Title: Protein content of mouse hippocampus across BXD strains of both sexes and ages 6 months to 2 years (rows 1–241 of 482)

Hippocampus was collected from mice of many BXD strains, a family of recombinant inbred lines derived from crosses between C57BL/6J and DBA/2J mice, spanning both sexes and ages from 6 months to 2 years. The study investigates how natural genetic variation shapes cognitive aging and vulnerability to Alzheimer's-like changes. Whole-tissue protein extracts were measured by data-independent (SWATH) mass spectrometry.

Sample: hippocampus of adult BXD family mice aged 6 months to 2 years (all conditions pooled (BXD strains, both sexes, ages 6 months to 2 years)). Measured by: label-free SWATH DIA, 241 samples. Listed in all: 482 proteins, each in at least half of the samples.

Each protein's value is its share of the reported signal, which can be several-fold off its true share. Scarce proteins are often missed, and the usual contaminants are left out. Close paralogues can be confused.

gene,accession,amount (%)
Tuba4a,P68368,3.1
Atp5f1a,Q03265,2.8
Atp5f1b,P56480,2.8
Tuba1a,P68369,2.4
Mdh2,P08249,2.3
Dpysl2,O08553,2
Actb,P60710,1.9
Ckb,Q04447,1.9
Pkm,P52480,1.7
Gapdh,P16858,1.5
Plp1,P60202,1.5
Cltc,Q68FD5,1.5
Atp1a3,Q6PIC6,1.3
Mbp,P04370,1.2
Aldoa,P05064,1.2
Atp1b1,P14094,1.1
Sptan1,P16546,1.1
Tubb2b,Q9CWF2,1
Nsf,P46460,0.98
Tpi1,P17751,0.9
Aco2,Q99KI0,0.9
Camk2a,P11798,0.9
Eno1,P17182,0.87
Cnp,P16330,0.84
Vdac1,Q60932,0.81
Got2,P05202,0.81
Ppia,P17742,0.8
Hk1,P17710,0.76
Gnao1,P18872,0.75
Hspa8,P63017,0.75
Tuba3a,P05214,0.74
Mdh1,P14152,0.73
Stxbp1,O08599,0.72
Dnm1,P39053,0.7
Atp6v1b2,P62814,0.66
Atp6v1a,P50516,0.66
Eno2,P17183,0.64
Syn1,O88935,0.62
Ywhaz,P63101,0.61
Slc1a2,P43006,0.6
Sptbn1,Q62261,0.58
Got1,P05201,0.57
Tubb3,Q9ERD7,0.53
Tubb5,P99024,0.52
Tubb4a,Q9D6F9,0.52
Slc25a4,P48962,0.52
Glul,P15105,0.49
Prdx5,P99029,0.49
P62204,P62204,0.49
Cfl1,P18760,0.48
Pgk1,P09411,0.48
Atp1a2,Q6PIE5,0.47
Syn2,Q64332,0.44
Aldoc,P05063,0.44
Glud1,P26443,0.43
Ckmt1,P30275,0.43
Cs,Q9CZU6,0.41
Atp5po,Q9DB20,0.39
Cntn1,P12960,0.38
Ina,P46660,0.38
Hspa2,P17156,0.38
Atp1a1,Q8VDN2,0.38
Pdhb,Q9D051,0.38
Tubb2a,Q7TMM9,0.37
Slc25a5,P51881,0.37
Pebp1,P70296,0.36
Ldhb,P16125,0.36
Uqcrc1,Q9CZ13,0.35
Vdac2,Q60930,0.35
Pgam1,Q9DBJ1,0.35
Acta1,P68134,0.35
Hspd1,P63038,0.35
Prdx6,O08709,0.32
Gfap,P03995,0.32
Atp6v0a1,Q9Z1G4,0.32
Ncdn,Q9Z0E0,0.32
Ywhae,P62259,0.3
Gpi,P06745,0.3
Ndufs1,Q91VD9,0.3
Thy1,P01831,0.29
Slc25a12,Q8BH59,0.29
Myh8,P13542,0.28
Syt1,P46096,0.28
Gnb1,P62874,0.28
Nefl,P08551,0.28
Map2,P20357,0.25
Idh3a,Q9D6R2,0.25
Hspe1,Q64433,0.24
Snca,O55042,0.24
Tppp,Q7TQD2,0.24
Tnr,Q8BYI9,0.24
Gdi1,P50396,0.24
Sncb,Q91ZZ3,0.24
Ap2a1,P17426,0.24
Cox6b1,P56391,0.23
Uba1,Q02053,0.23
Slc25a3,Q8VEM8,0.23
Atp6v0d1,P51863,0.23
Pdha1,P35486,0.23
Hsp90ab1,P11499,0.23
Prdx2,Q61171,0.22
Rab3a,P63011,0.22
Hsp90aa1,P07901,0.22
Dlat,Q8BMF4,0.22
Eef1a1,P10126,0.21
Ldha,P06151,0.21
Mif,P34884,0.21
Dnm2,P39054,0.2
Pygb,Q8CI94,0.2
Dld,O08749,0.2
Cox5a,P12787,0.19
Sod1,P08228,0.19
Ywhag,P61982,0.19
Ppp3ca,P63328,0.19
Gnb2,P62880,0.19
Tubb6,Q922F4,0.18
Ncam1,P13595,0.18
Ap2b1,Q9DBG3,0.18
Snap25,P60879,0.18
Nfasc,Q810U3,0.17
Crym,O54983,0.17
Acot7,Q91V12,0.17
Vcp,Q01853,0.16
Ppp3cb,P48453,0.16
Ndufa4,Q62425,0.16
Nefm,P08553,0.16
Uchl1,Q9R0P9,0.16
Ndufv1,Q91YT0,0.16
Gpd2,Q64521,0.16
Sucla2,Q9Z2I9,0.16
Vsnl1,P62761,0.16
Nptn,P97300,0.16
Mog,Q61885,0.16
Map1a,Q9QYR6,0.15
Nme2,Q01768,0.15
Atp5pd,Q9DCX2,0.15
Gpm6a,P35802,0.15
Phb1,P67778,0.15
Slc25a11,Q9CR62,0.15
Basp1,Q91XV3,0.15
Amph,Q7TQF7,0.14
Acat1,Q8QZT1,0.14
Abat,P61922,0.14
Eef2,P58252,0.14
Pfn1,P62962,0.14
Atp6v1e1,P50518,0.14
Atp5f1c,Q91VR2,0.14
Crmp1,P97427,0.14
Ndufs3,Q9DCT2,0.14
Syp,Q62277,0.13
Hnrnpk,P61979,0.13
Camk2b,P28652,0.13
Arpc4,P59999,0.13
Hba,P01942,0.13
Atp2b1,G5E829,0.13
Gstm1,P10649,0.12
Cyc1,Q9D0M3,0.12
Atp6v1h,Q8BVE3,0.12
Alb,P07724,0.12
Dnm1l,Q8K1M6,0.12
Uqcrc2,Q9DB77,0.12
Uqcrfs1,Q9CR68,0.12
Cox4i1,P19783,0.12
Tubb4b,P68372,0.12
Stx1b,P61264,0.11
Ywhaq,P68254,0.11
Aldh5a1,Q8BWF0,0.11
Prdx1,P35700,0.11
Slc1a3,P56564,0.11
Igsf8,Q8R366,0.11
Tkt,P40142,0.11
Synj1,Q8CHC4,0.11
Mtco2,P00405,0.11
Hspa12a,Q8K0U4,0.11
Map1b,P14873,0.11
Ppp2r1b,Q7TNP2,0.11
Gna11,P21278,0.11
Hspa9,P38647,0.11
Slc12a5,Q91V14,0.1
Sod2,P09671,0.1
Atp5me,Q06185,0.1
Gstp2,P46425,0.1
Glo1,Q9CPU0,0.1
Tufm,Q8BFR5,0.099
Actc1,P68033,0.099
Slc25a22,Q9D6M3,0.098
Actr3,Q99JY9,0.098
Hnrnpa2b1,O88569,0.098
Cadm2,Q8BLQ9,0.097
Fkbp1a,P26883,0.097
Ndufb10,Q9DCS9,0.097
Dync1h1,Q9JHU4,0.095
Ndufa9,Q9DC69,0.095
Vdac3,Q60931,0.094
Ywhah,P68510,0.094
Dlst,Q9D2G2,0.093
Phgdh,Q61753,0.093
Add1,Q9QYC0,0.093
Pacsin1,Q61644,0.092
Hspa4,Q61316,0.092
Prdx3,P20108,0.092
Ap2a2,P17427,0.09
Bcan,Q61361,0.089
Ank2,Q8C8R3,0.089
Capza2,P47754,0.089
Acta2,P62737,0.088
Arhgdia,Q99PT1,0.086
Psap,Q61207,0.085
Slc25a13,Q9QXX4,0.085
Hpcal1,P62748,0.085
Rab11a,P62492,0.084
Slc3a2,P10852,0.084
Ckm,P07310,0.083
Mag,P20917,0.082
Uqcrq,Q9CQ69,0.082
Ndrg2,Q9QYG0,0.082
Sh3gl2,Q62420,0.082
Septin5,Q9Z2Q6,0.08
Gdi2,Q61598,0.078
Septin7,O55131,0.076
Snap91,Q61548,0.076
Wdr1,O88342,0.076
Fscn1,Q61553,0.075
Rab7a,P51150,0.075
Atp5mf,P56135,0.075
Add2,Q9QYB8,0.075
Ak1,Q9R0Y5,0.075
Sirt2,Q8VDQ8,0.075
Mapt,P10637,0.074
Mapk1,P63085,0.074
Pfn2,Q9JJV2,0.074
Sfxn3,Q91V61,0.074
Sdha,Q8K2B3,0.073
Camkv,Q3UHL1,0.073
Ogdh,Q60597,0.073
Ndufv2,Q9D6J6,0.073
Cpne6,Q9Z140,0.072
Prkcg,P63318,0.071
Ap2m1,P84091,0.071
Rab2b,P59279,0.07
Calr,P14211,0.07

The most abundant proteins are cytoskeletal tubulins and actin, mitochondrial ATP synthase and TCA-cycle enzymes, and glycolytic enzymes, as expected for brain tissue with high energy demand. Neurons, astrocytes and oligodendrocytes are all represented: neuronal proteins such as Camk2a, Syn1, Stxbp1 and Dnm1; astrocytic Slc1a2 and Glul; and the myelin components Plp1, Mbp and Cnp from oligodendrocytes. Values are each protein's share of the total measured protein signal, not absolute amounts. Because samples from many strains, both sexes and a wide age range are pooled, the ranking reflects an average across considerable genetic and age diversity.